murP (PTS system N-acetylmuramic acid-specific EIIBC component) in Escherichia coli

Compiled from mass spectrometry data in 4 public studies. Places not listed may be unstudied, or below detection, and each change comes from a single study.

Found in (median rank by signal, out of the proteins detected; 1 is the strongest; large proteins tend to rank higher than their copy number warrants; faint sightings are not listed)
* cultured cells  #1600 of 2600 (1 study)

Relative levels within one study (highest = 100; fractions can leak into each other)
* fractions of cultured cells: membrane vesicles, gradient fraction 4 100, membrane vesicles, gradient fraction 3 85, membrane vesicles, gradient fraction 5 83, membrane vesicles, gradient fraction 6 65, down to membrane vesicles 32

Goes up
* nitroxoline-resistant mutant M10 vs wild type, in Escherichia coli ATCC 25922 grown to early stationary phase in Mueller-Hinton broth: 3.7x (n=4)

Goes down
* aerobic vs anaerobic growth, wild type, in Escherichia coli K-12 MG1655 cells grown in MOPS glucose minimal medium: 4.6x (n=3)